Uncharacterized protein (A0A3B5Y2W1), Triticum aestivum

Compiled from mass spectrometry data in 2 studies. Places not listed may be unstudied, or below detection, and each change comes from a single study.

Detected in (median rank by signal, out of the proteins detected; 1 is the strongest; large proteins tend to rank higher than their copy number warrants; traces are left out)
wheat flour	rank 420 of 1900 (1 study)
sourdough bread (microbial community with Triticum aestivum)	rank 410 of 1800 (1 study)
sourdough (microbial community with Triticum aestivum)	rank 490 of 2500 (1 study)
yeast bread (Triticum aestivum with Saccharomyces cerevisiae)	rank 360 of 1400 (1 study)
leaf	rank 1900 of 4100 (1 study)